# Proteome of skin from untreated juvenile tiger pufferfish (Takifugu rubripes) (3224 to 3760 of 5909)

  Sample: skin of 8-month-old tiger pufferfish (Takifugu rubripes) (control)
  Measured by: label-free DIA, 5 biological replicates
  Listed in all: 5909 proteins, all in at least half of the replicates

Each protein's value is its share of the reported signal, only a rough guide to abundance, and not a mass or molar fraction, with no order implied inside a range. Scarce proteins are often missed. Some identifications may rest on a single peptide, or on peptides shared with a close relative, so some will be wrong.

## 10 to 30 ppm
id,description
A0A3B5JWG4,ADP-ribosylation factor 6
A0A3B5JYH7,Link domain-containing protein
A0A3B5JZK9,Dynactin subunit 6
A0A3B5JZL2,Protein HGH1 homolog
A0A3B5K0H9,Phosphoribosyl pyrophosphate synthase-associated protein 2
A0A3B5K226,"Hydroxymethylglutaryl-CoA lyase, mitochondrial"
A0A3B5K492,C-type lectin domain-containing protein
A0A3B5K4S6,PRA1 family protein
A0A3B5K5U6,Uncharacterized protein
A0A3B5K931,Pleckstrin
A0A3B5K978,formate--tetrahydrofolate ligase
A0A3B5KAS0,Purine-rich element binding protein Aa
A0A3B5KE81,"N(alpha)-acetyltransferase 15, NatA auxiliary subunit a"
A0A3B5KJA9,CTCK domain-containing protein
A0A3B5KKI7,Uncharacterized protein
A0A3B5KPX6,UDP-N-acetylglucosamine transferase subunit ALG13
A0A674M9F9,long-chain-fatty-acid--CoA ligase
A0A674MA05,Deoxynucleoside triphosphate triphosphohydrolase SAMHD1
A0A674MA82,La ribonucleoprotein 1B
A0A674MAV2,"6-phosphofructo-2-kinase/fructose-2,6-biphosphatase 4b"
A0A674MB72,Hydroxysteroid (17-beta) dehydrogenase 3
A0A674MBN6,Niban apoptosis regulator 2b
A0A674MCR8,Mitochondrial-processing peptidase subunit beta
A0A674MDU2,Tyrosine-protein kinase
A0A674ME34,Ig-like domain-containing protein
A0A674MHQ1,Poly(A)-specific ribonuclease (deadenylation nuclease)
A0A674MHU5,VRK serine/threonine kinase 3
A0A674MIC8,Coenzyme Q8B
A0A674MIR7,Dedicator of cytokinesis 1
A0A674MJ74,Sodium/potassium-transporting ATPase subunit alpha
A0A674MJ83,Glutamate--cysteine ligase
A0A674MLN7,"Dynein, cytoplasmic 1, intermediate chain 2b"
A0A674MN38,Endoplasmic reticulum membrane protein complex subunit 7
A0A674MPR7,Serine/threonine-protein kinase 3
A0A674MQX2,"DnaJ (Hsp40) homolog, subfamily C, member 7"
A0A674MT53,Phosphatidylinositol binding clathrin assembly protein a
A0A674MV10,Complement component 7a
A0A674MV72,NACHT domain-containing protein
A0A674MVF3,Lysophospholipid acyltransferase 5
A0A674MX42,UBX domain protein 7
A0A674MXT9,VWFD domain-containing protein
A0A674N0B4,Ig-like domain-containing protein
A0A674N0B9,Thrombomodulin
A0A674N2V7,GULP PTB domain containing engulfment adaptor 1a
A0A674N4Z5,Ubiquitin-conjugating enzyme E2Q family member 1
A0A674N537,isoleucine--tRNA ligase
A0A674N765,Sushi domain-containing protein
A0A674N7C2,Spliceosome-associated protein CWC27 homolog
A0A674N8F9,Palm2 and akap2 fusion
A0A674N9K5,Ubiquitin-like modifier-activating enzyme 5
A0A674NB59,non-specific serine/threonine protein kinase
A0A674NBB0,RBD domain-containing protein
A0A674NBK9,EF-hand domain-containing protein
A0A674NCE2,"Protein phosphatase 1, regulatory (inhibitor) subunit 1C"
A0A674ND79,G protein-coupled receptor kinase
A0A674NDA3,LIM domain 7a
A0A674NHX8,B30.2/SPRY domain-containing protein
A0A674NR67,Ig-like domain-containing protein
A0A674NSG2,NACHT LRR and PYD domain-containing protein
A0A674NV43,Glycosyltransferase family 92 protein
A0A674NXK3,Coiled-coil domain containing 9
A0A674P1L9,Ig-like domain-containing protein
A0A674P8H5,Target of myb1 like 2 membrane trafficking protein
A0A674PBI5,Uncharacterized protein
A0A674PEH5,Gypsy retrotransposon integrase-like protein 1
A0A674PEM4,Uncharacterized protein
A0A6D2XSD2,Myotubularin related protein 9
AADAC,Neutral cholesterol ester hydrolase 1
AADAT,Aminoadipate aminotransferase
aamdc,Adipogenesis associated Mth938 domain containing
aamp,Angio associated migratory cell protein
acadm,"Medium-chain specific acyl-CoA dehydrogenase, mitochondrial"
acsl1a,Long-chain-fatty-acid--CoA ligase
acsl3,long-chain-fatty-acid--CoA ligase
ada2,adenosine deaminase
agfg1,ArfGAP with FG repeats 1
ahr2b,Aryl hydrocarbon receptor 2B
ankmy2,Ankyrin repeat and MYND domain containing 2
ankrd22,Ankyrin repeat domain 22
apbb1ip,Amyloid beta A4 precursor protein-binding family B member 1-interacting protein
apoA-IV3,Apolipoprotein A-IV
apoC-II,Apolipoprotein C-II
ARFGEF1,ADP ribosylation factor guanine nucleotide exchange factor 1
arhgap10,Rho GTPase activating protein 10
ARHGAP45,Rho GTPase activating protein 45
arih2,RBR-type E3 ubiquitin transferase
armt1,Sugar phosphate phosphatase
asmtl,Acetylserotonin O-methyltransferase like
asrgl1,Isoaspartyl peptidase/L-asparaginase
atg12,Ubiquitin-like protein ATG12
atp5md,"ATP synthase membrane subunit K, mitochondrial"
bckdhb,3-methyl-2-oxobutanoate dehydrogenase (2-methylpropanoyl-transferring)
bloc1s1,Biogenesis of lysosome-related organelles complex 1 subunit 1
bloc1s2,Biogenesis of lysosomal organelles complex 1 subunit 2
bop1,Ribosome biogenesis protein BOP1
c13h15orf48,Chromosome 13 C15orf48 homolog
c17h4orf33,Chromosome 17 C4orf33 homolog
c21h9orf64,Queuosine 5'-phosphate N-glycosylase/hydrolase
c8h11orf68,Chromosome 11 open reading frame 68
cab39,Calcium binding protein 39
cacng1,Voltage-dependent calcium channel gamma-1 subunit
camk2a,calcium/calmodulin-dependent protein kinase
cc2d1a,Coiled-coil and C2 domain containing 1A
ccdc93,Coiled-coil domain-containing protein 93
cdc42bpb,non-specific serine/threonine protein kinase
cdk5,Cell division protein kinase 5
cdk6,Cyclin dependent kinase 6
cemip2,Cell migration inducing hyaluronidase 2
chchd6,Coiled-coil-helix-coiled-coil-helix domain containing 6
churc1,Protein Churchill
cilp,Cartilage intermediate layer protein
CILP2,Cartilage intermediate layer protein 2
cisd1,CDGSH iron sulfur domain 1
cldn32a,Claudin
cnot10,CCR4-NOT transcription complex subunit 10
cnot9,CCR4-NOT transcription complex subunit 9
CNTN1,Contactin-1a-like
cog6,Conserved oligomeric Golgi complex subunit 6
cog7,Conserved oligomeric Golgi complex subunit 7
COL14A1,Collagen type XIV alpha 1 chain
commd1,COMM domain-containing protein 1
COMMD10,COMM domain containing 10
commd2,COMM domain containing 2
commd6,COMM domain-containing protein 6
Csad,Cysteine sulfinic acid decarboxylase
csde1,Cold shock domain containing E1
csnk1d,non-specific serine/threonine protein kinase
CTDSP1,protein-serine/threonine phosphatase
cul3,Cullin 3
dctn5,Dynactin subunit 5
ddx18,ATP-dependent RNA helicase
DDX41,RNA helicase
DDX5,RNA helicase
dhcr24,24-dehydrocholesterol reductase
dhx58,RNA helicase
DHX8,RNA helicase
DLG3,"Discs, large homolog 3 (Drosophila)"
DMGDH,Dimethylglycine dehydrogenase
DOCK2,Dedicator of cytokinesis 2
DOCK9,Dedicator of cytokinesis 9
dpcd,Protein DPCD
dph5,diphthine methyl ester synthase
dr1,Protein Dr1
dusp23,protein-tyrosine-phosphatase
DXO,Decapping nuclease
ecpas,Ecm29 proteasome adaptor and scaffold
ELMO1,Engulfment and cell motility protein 1
ELMO3,Engulfment and cell motility 3
EMC1,ER membrane protein complex subunit 1
ENO2,phosphopyruvate hydratase
ERC1,ELKS/Rab6-interacting/CAST family member 1-like
ergic1,Endoplasmic reticulum-Golgi intermediate compartment protein
exoc1,Exocyst complex component 1
exoc4,Exocyst complex component Sec8
exoc5,Exocyst complex component 5
exoc7,Exocyst complex component 7
exosc1,Exosome component 1
fam114a1,Family with sequence similarity 114 member A1
FAM120C,Family with sequence similarity 120C
fam83h,Family with sequence similarity 83 member H
FDXR,"NADPH:adrenodoxin oxidoreductase, mitochondrial"
fech,Ferrochelatase
fgfr1op2,FGFR1 oncogene partner 2
fkbp4,peptidylprolyl isomerase
FMNL1,Formin-like protein 1
FMNL2,Formin like 2
fmr1,FMRP translational regulator 1
fpgt,Fucose-1-phosphate guanylyltransferase
fut13,GDP-fucose protein O-fucosyltransferase 2
fxn,"Frataxin, mitochondrial"
galnt2,Polypeptide N-acetylgalactosaminyltransferase
GNA13,Guanine nucleotide-binding protein subunit alpha-13
gnao1,G protein subunit alpha o1
Gnaz,G protein alpha subunit
GOLGB1,Golgin subfamily B member 1-like
GOLM2,Protein GOLM2
gopc,Golgi associated PDZ and coiled-coil motif containing
gorasp1,Golgi reassembly stacking protein 1
grhprb,Glyoxylate reductase/hydroxypyruvate reductase b
H2RIY1,LUC7-like (S. cerevisiae)
H2RK78,Coronin
H2RPX4,ER membrane protein complex subunit 6
H2S7U6,Immunoglobulin heavy variable 6-1
H2S878,"Coagulation factor VII, like"
H2SB19,COMM domain containing 8
H2SBH9,Exosome complex component RRP45
H2SZB6,Phosphofurin acidic cluster sorting protein 2
H2T2Q4,HtrA serine peptidase 1b
H2TK13,Potassium channel tetramerisation domain containing 12b
H2TZ60,Troponin T type 2a (cardiac)
H2UDK1,Caspase a
H2ULR3,Ankyrin repeat domain 13A
H6PD,Hexose-6-phosphate dehydrogenase/glucose 1-dehydrogenase
habp2,Hyaluronan binding protein 2
hacd2,Very-long-chain (3R)-3-hydroxyacyl-CoA dehydratase
hbs1l,HBS1-like protein
heatr1,HEAT repeat-containing protein 1
hectd1,E3 ubiquitin-protein ligase
HOMER2,Homer scaffold protein 2
hspbp1,HSPA (Hsp70) binding protein 1
htt,Huntingtin
hypk,Huntingtin interacting protein K
idi1,isopentenyl-diphosphate Delta-isomerase
ifngr1,Fibronectin type-III domain-containing protein
ik,IK cytokine
immp2l,Mitochondrial inner membrane protease subunit
imp3,IMP U3 small nucleolar ribonucleoprotein 3
impdh2,Inosine-5'-monophosphate dehydrogenase
inab,"Internexin neuronal intermediate filament protein, alpha b"
inppl1,"phosphatidylinositol-3,4,5-trisphosphate 5-phosphatase"
irf2bp1,Interferon regulatory factor 2 binding protein 1
ISYNA1,inositol-3-phosphate synthase
itm2b,Integral membrane protein 2
ITPA,Inosine triphosphate pyrophosphatase
jak1,Tyrosine-protein kinase
kcmf1,E3 ubiquitin-protein ligase KCMF1
klhl31,Kelch like family member 31
LARP1,"La ribonucleoprotein 1, translational regulator"
lipa,Lipase
lnpep,Leucyl and cystinyl aminopeptidase
lnpka,Endoplasmic reticulum junction formation protein lunapark-A
LOC101061071,Transforming growth factor beta-1-induced transcript 1 protein
LOC101061101,Proto-oncogene c-Rel-like
LOC101061127,Sidoreflexin
LOC101061276,Mitochondrial import receptor subunit TOM40 homolog
LOC101061899,Clustered mitochondria protein homolog
LOC101061991,"Beta-1,4-galactosyltransferase"
LOC101062046,Homocysteine S-methyltransferase YbgG-like
LOC101062333,Pre-mRNA-processing factor 39-like
LOC101062443,Plexin-A1
LOC101062950,Choline transporter-like protein
LOC101062951,RING-type E3 ubiquitin transferase
LOC101063025,10-formyltetrahydrofolate dehydrogenase
LOC101063150,1-alkyl-2-acetylglycerophosphocholine esterase
LOC101063177,Protein-cysteine N-palmitoyltransferase HHAT-like protein
LOC101063194,Elongation factor 1-alpha
LOC101063389,BAF nuclear assembly factor 1
LOC101063456,Microtubule-associated protein RP/EB family member 3
LOC101063578,Liver-type fatty acid-binding protein
LOC101064774,Sestrin-2-like
LOC101064782,Polyribonucleotide 5'-hydroxyl-kinase Clp1
LOC101064868,EMILIN-1-like
LOC101064878,COBW domain-containing protein 2
LOC101064932,"Lamina-associated polypeptide 2, isoforms beta/gamma-like"
LOC101065277,Signal transducer and activator of transcription
LOC101065289,Glutathione hydrolase
LOC101065839,Guanine nucleotide-binding protein subunit gamma
LOC101065923,Hematopoietic progenitor cell antigen CD34-like
LOC101066034,DNA repair protein XRCC1
LOC101066211,Smoothelin-like protein 2
LOC101066241,"Keratin, type I cytoskeletal 13-like"
LOC101066344,AP complex subunit sigma
LOC101066554,glycerol kinase
LOC101066864,Coiled-coil domain-containing protein 50-like
LOC101066967,Amino acid transporter
LOC101067098,"TBC1 domain family, member 17"
LOC101067317,Luc7-like protein 3
LOC101067377,mitogen-activated protein kinase
LOC101067501,Nuclear autoantigenic sperm protein-like
LOC101067757,ubiquitinyl hydrolase 1
LOC101067802,Uncharacterized LOC101067802
LOC101068302,40S ribosomal protein S27
LOC101068731,Serine and arginine rich splicing factor 6a
LOC101069239,U6 snRNA-associated Sm-like protein LSm1
LOC101069301,ADP-ribosylation factor-like protein 3
LOC101069675,Ribonucleoside-diphosphate reductase
LOC101069735,Amine oxidase
LOC101070359,COMM domain-containing protein 4
LOC101070534,Visinin-like protein 1
LOC101070568,Antigen peptide transporter 2-like
LOC101070870,Geranylgeranyl pyrophosphate synthase-like
LOC101071354,TSC22 domain family protein 1
LOC101071700,Prolyl 4-hydroxylase subunit alpha-1
LOC101071826,MIA SH3 domain ER export factor 3
LOC101072197,Phosphatidate cytidylyltransferase
LOC101072202,"Fatty acid-binding protein, intestinal-like"
LOC101072305,Ferritin
LOC101072465,O-acyltransferase
LOC101072783,Ras-related protein Rab-4
LOC101072856,Cell wall protein DAN4-like
LOC101072872,Zinc metalloproteinase-disintegrin-like batroxstatin-3
LOC101073101,Friend leukemia integration 1 transcription factor-like
LOC101073248,Bridging integrator 2-like
LOC101073275,Tumor necrosis factor receptor superfamily member 16
LOC101073281,Sortilin-like
LOC101073513,Ferritin
LOC101073747,Hypoxanthine phosphoribosyltransferase
LOC101073780,Lipolysis-stimulated lipoprotein receptor
LOC101073783,Spondin-1
LOC101074240,Protein-lysine methyltransferase METTL21C-like
LOC101074247,protein-tyrosine-phosphatase
LOC101074250,small monomeric GTPase
LOC101074400,1-acyl-sn-glycerol-3-phosphate acyltransferase delta
LOC101074460,receptor protein-tyrosine kinase
LOC101074592,Differentially expressed in FDCP 6 homolog
LOC101074667,Serine/arginine-rich splicing factor 2
LOC101074699,Epsin-3
LOC101074750,non-specific serine/threonine protein kinase
LOC101074868,Mothers against decapentaplegic homolog
LOC101075139,Testis-specific Y-encoded-like protein 1
LOC101075199,"Arf-GAP with SH3 domain, ANK repeat and PH domain-containing protein 2-like"
LOC101075590,UPAR/Ly6 domain-containing protein
LOC101075603,Peptide-N(4)-(N-acetyl-beta-glucosaminyl)asparagine amidase
LOC101076147,Transforming protein RhoA
LOC101076201,Insulin-like growth factor 2 mRNA-binding protein 3
LOC101076203,ADP-dependent glucokinase-like
LOC101076881,RNA-binding protein 4.1-like
LOC101076928,Serine protease 27-like
LOC101077107,Fragile X mental retardation syndrome-related protein 1
LOC101077108,Haloacid dehalogenase-like hydrolase domain-containing 5
LOC101077303,Presenilin
LOC101077423,Ankyrin repeat and KH domain-containing protein 1-like
LOC101077481,Glycoprotein M6B
LOC101077509,Rho-related GTP-binding protein RhoA-D-like
LOC101077642,Annexin
LOC101078242,Coronin
LOC101078265,Torsin-1A-interacting protein 2-like
LOC101078281,Serine/threonine-protein kinase RIO3
LOC101078337,Matrix remodeling-associated protein 8
LOC101078947,Methyl-CpG-binding domain protein 3
LOC101078992,Ubiquitin-conjugating enzyme E2 variant 3-like
LOC101079195,small monomeric GTPase
LOC101079229,Glypican-6-like
LOC101079261,AP-1 complex subunit gamma
LOC101079283,1-acyl-sn-glycerol-3-phosphate acyltransferase
LOC101079760,Serine/arginine-rich splicing factor 5-like
LOC101080224,Neurogenic locus notch homolog protein 2
LOC105416476,DELTA-sagatoxin-Srs1a-like
LOC105417094,Interferon regulatory factor 2-binding protein 1-like
LOC105417160,Coagulation factor XI-like
LOC105417439,15-hydroxyprostaglandin dehydrogenase
LOC105418076,Arrestin C-terminal-like domain-containing protein
LOC105418505,Myotilin-like
LOC105418635,Uncharacterized LOC105418635
LOC115248442,Nipsnap homolog 3A (C. elegans)
LOC115249053,SUEL-type lectin domain-containing protein
LOC115251567,Kunitz-type serine protease inhibitor 6-like
LOC115251814,LIM domain-binding protein 3-like
lpcat2,Lysophosphatidylcholine acyltransferase 2
LRRC4B,Leucine-rich repeat-containing protein 4B-like
lrrc59,Leucine rich repeat containing 59
lsm12,LSM12 homolog
lztfl1,Leucine zipper transcription factor-like protein 1
MACF1,Microtubule actin crosslinking factor 1
mamdc2,MAM domain containing 2
MAPK9,Stress-activated protein kinase JNK
marco,Macrophage receptor with collagenous structure
mcfd2,Multiple coagulation factor deficiency 2
mcm3,DNA replication licensing factor MCM3
mcm4,DNA replication licensing factor MCM4
mcm5,DNA replication licensing factor MCM5
MCM7,DNA replication licensing factor MCM7
MDGA2,MAM domain containing glycosylphosphatidylinositol anchor 2
mecp2,Methyl-CpG binding protein 2
MEF2D,Myocyte-specific enhancer factor 2D homolog
memo1,Protein MEMO1
MGAT3,"Beta-1,4-mannosyl-glycoprotein 4-beta-N-acetylglucosaminyltransferase"
mphosph6,M-phase phosphoprotein 6
mpp1,55 kDa erythrocyte membrane protein
mrpl17,Large ribosomal subunit protein bL17m
mrps27,Mitochondrial ribosomal protein S27
mtrex,Mtr4 exosome RNA helicase
nae1,NEDD8-activating enzyme E1 regulatory subunit
naxd,ATP-dependent (S)-NAD(P)H-hydrate dehydratase
ncbp3,Nuclear cap-binding protein subunit 3
ncoa5,Nuclear receptor coactivator 5
ndufa11,NADH dehydrogenase [ubiquinone] 1 alpha subcomplex subunit 11
ndufb5,"NADH dehydrogenase [ubiquinone] 1 beta subcomplex subunit 5, mitochondrial"
NEK9,non-specific serine/threonine protein kinase
nenf,Neudesin neurotrophic factor
nexn,Nexilin F-actin binding protein
nfkbie,NFKB inhibitor epsilon
NRDC,Nardilysin a (N-arginine dibasic convertase)
nrf1,Nuclear respiratory factor 1
NT5C3B,5'-nucleotidase
NT5DC3,5'-nucleotidase domain-containing protein 3
nup160,Nucleoporin 160
nup88,Nucleoporin 88
nup98,Nuclear pore complex protein Nup98-Nup96
O46705,Major histocompatibility complex class I protein
opa1,"Dynamin-like GTPase OPA1, mitochondrial"
oplah,"5-oxoprolinase, ATP-hydrolysing"
otud4,ubiquitinyl hydrolase 1
PANK4,4'-phosphopantetheine phosphatase
PAPLN,"Papilin, proteoglycan like sulfated glycoprotein"
pcnp,PEST proteolytic signal-containing nuclear protein
pcyox1,Prenylcysteine oxidase 1
pdpk1,3-phosphoinositide-dependent protein kinase 1
PDPR,Pyruvate dehydrogenase phosphatase regulatory subunit
PDS5B,Sister chromatid cohesion protein PDS5 homolog B-like
pdxp,Pyridoxal phosphatase
phkg1,phosphorylase kinase
phkg2,phosphorylase kinase
pi4k2a,Phosphatidylinositol 4-kinase type 2
pih1d1,PIH1 domain-containing protein 1
pik3ip1,Phosphoinositide-3-kinase-interacting protein 1
PIP4K2B,Phosphatidylinositol-5-phosphate 4-kinase type 2 beta
plbd2,Phospholipase B-like
PLD2,Phospholipase
pnn,Pinin
Pnpob,pyridoxal 5'-phosphate synthase
polb,DNA polymerase
polr1c,DNA-directed RNA polymerases I and III subunit RPAC1
polr2g,DNA-directed RNA polymerase subunit
ponzr1,Plac8 onzin related protein 1
PPIL3,Peptidyl-prolyl cis-trans isomerase
ppp1r8b,"Protein phosphatase 1, regulatory subunit 8b"
PPP1R9B,Neurabin-2-like
PPP2R5A,Serine/threonine protein phosphatase 2A regulatory subunit
PPP2R5B,Serine/threonine-protein phosphatase 2A 56 kDa regulatory subunit beta isoform
prkaa1,Acetyl-CoA carboxylase kinase
prkcq,Protein kinase C
prpf38a,Pre-mRNA-splicing factor 38A
prpf4b,Serine/threonine-protein kinase PRP4 homolog
ptena,"Phosphatidylinositol 3,4,5-trisphosphate 3-phosphatase and dual-specificity protein phosphatase PTEN"
ptges2,Prostaglandin E synthase 2
PTGS1,Prostaglandin G/H synthase 1
ptk2b,non-specific protein-tyrosine kinase
PTPRD,protein-tyrosine-phosphatase
PTPRE,protein-tyrosine-phosphatase
ptrh2,peptidyl-tRNA hydrolase
ptrhd1,peptidyl-tRNA hydrolase
ptx3,Pentraxin 3
pum3,Pumilio RNA binding family member 3
pwp1,"PWP1 homolog, endonuclein"
Q2KQ71,Fucosyltransferase
rab22a,"RAB22A, member RAS oncogene family"
rabep1,"Rabaptin, RAB GTPase binding effector protein 1"
rep15,RAB15 effector protein
ric8b,Synembryn
rmnd5b,Required for meiotic nuclear division 5 homolog B
rnf20,E3 ubiquitin protein ligase
rnls,"Renalase, FAD dependent amine oxidase"
ROR1,Receptor tyrosine kinase like orphan receptor 1
rpe,ribulose-phosphate 3-epimerase
rpl22l1,Ribosomal protein L22 like 1
rps15,Small ribosomal subunit protein uS19
RPS6KB2,Ribosomal protein S6 kinase
rrp12,Ribosomal RNA processing 12 homolog
sap30l,Sap30-like
sart3,"Spliceosome associated factor 3, U4/U6 recycling protein"
sash1,SAM and SH3 domain containing 1
SCARA3,Scavenger receptor class A member 3
scarb1,Scavenger receptor class B member 1
Scrn3a,Secernin 3
SCYL1,N-terminal kinase-like protein
sec61g,Protein transport protein Sec61 subunit gamma
SKIC3,Tetratricopeptide repeat domain 37
SLC25A1,Si:dkey-178e17.1
SLC25A12,Solute carrier family 25 member 12
slc25a20,Solute carrier family 25 member 20
smad1,Mothers against decapentaplegic homolog
SMARCC2,"SWI/SNF related, matrix associated, actin dependent regulator of chromatin subfamily c member 2"
smn,Survival motor neuron
smoc1,SPARC related modular calcium binding 1
SNTA1,Syntrophin alpha 1
snx17,Sorting nexin-17
sos2,SOS Ras/Rho guanine nucleotide exchange factor 2
spag7,Sperm-associated antigen 7 homolog
spon1,Spondin-1
srgap2,SLIT-ROBO Rho GTPase activating protein 2
srp9,Signal recognition particle 9 kDa protein
SRPRA,SRP receptor subunit alpha
srrm1,Serine and arginine repetitive matrix 1
srrt,"Serrate, RNA effector molecule"
srsf11,Serine and arginine rich splicing factor 11
STAG2,Cohesin subunit SA
strn3,"Striatin, calmodulin binding protein 3"
stx8,Syntaxin 8
stxbp2,Syntaxin-binding protein 2
sun1,Sad1 and UNC84 domain containing 1
syk,Tyrosine-protein kinase SYK
taf5,TATA-box binding protein associated factor 5
TAOK1,non-specific serine/threonine protein kinase
tatdn1,Deoxyribonuclease TATDN1
tbk1,TANK-binding kinase 1
tbl3,Transducin beta like 3
tfpi2,Tissue factor pathway inhibitor
TGFB1I1,Transforming growth factor beta-1-induced transcript 1 protein
thoc2,THO complex subunit 2
thoc3,THO complex 3
thoc5,THO complex 5
thoc6,THO complex 6
thumpd3,THUMP domain containing 3
thyn1,Thymocyte nuclear protein 1
TIAL1,TIA1 cytotoxic granule associated RNA binding protein like 1
timm44,Mitochondrial import inner membrane translocase subunit TIM44
tm9sf1,Transmembrane 9 superfamily member
tmem263,Transmembrane protein 263
TMEM266,Transmembrane protein 266-like
tmem38a,Trimeric intracellular cation channel type A
TMX3,protein disulfide-isomerase
toe1,"Target of EGR1, exonuclease"
tomm22,Mitochondrial import receptor subunit TOM22 homolog
TP53I3,Tumor protein p53 inducible protein 3
TPM1-2,Tropomyosin1-2
tppp,Tubulin polymerization promoting protein
trabd,TraB domain containing
trappc2,Trafficking protein particle complex 2
trmt6,tRNA (adenine(58)-N(1))-methyltransferase non-catalytic subunit TRM6
txndc9,Thioredoxin domain-containing protein 9
txnl4a,Thioredoxin-like protein
ube2a,Ubiquitin conjugating enzyme E2 A
ugt8,UDP glycosyltransferase 8
UPF2,UPF2 regulator of nonsense mediated mRNA decay
USP10,Ubiquitin carboxyl-terminal hydrolase
usp4,Ubiquitin carboxyl-terminal hydrolase
utp15,U3 small nucleolar RNA-associated protein 15 homolog
utp3,UTP3 small subunit processome component
vps33a,Vacuolar protein sorting-associated protein 33A
vps35l,VPS35 endosomal protein-sorting factor-like
vps36,Vacuolar protein-sorting-associated protein 36
vps37b,VPS37B subunit of ESCRT-I
vps50,VPS50 subunit of EARP/GARPII complex
vti1a,Vesicle transport through interaction with t-SNAREs 1A
wdr11,WD repeat domain 11
wdr4,WD repeat domain 4
WIPF2,"WAS/WASL interacting protein family, member 2a"
wls,Wnt ligand secretion mediator
zfyve19,Zinc finger FYVE-type containing 19

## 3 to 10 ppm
gene or accession,name
A0A3B5KAL6,Retinoic acid induced 14
A0A674NM66,Oxysterol-binding protein
A0A674PPA6,MHC class I-like antigen recognition-like domain-containing protein
atp5mj,Zgc:193541
DNAJA4,DnaJ homolog subfamily A member 4
esrp1,Epithelial splicing regulatory protein 1
FHIT,Bis(5'-adenosyl)-triphosphatase
gng7,Guanine nucleotide-binding protein subunit gamma
H2SKE2,Histone deacetylase 1
LOC101064820,CUGBP Elav-like family member 1
LOC101069214,Catenin beta-1
mmgt1,Membrane magnesium transporter
nup85,Nuclear pore complex protein Nup85
PPP6R2,Serine/threonine-protein phosphatase 6 regulatory subunit 2
shoc2,SHOC2 leucine rich repeat scaffold protein
tomm20b,Translocase of outer mitochondrial membrane 20b
ZNFX1,Zinc finger NFX1-type containing 1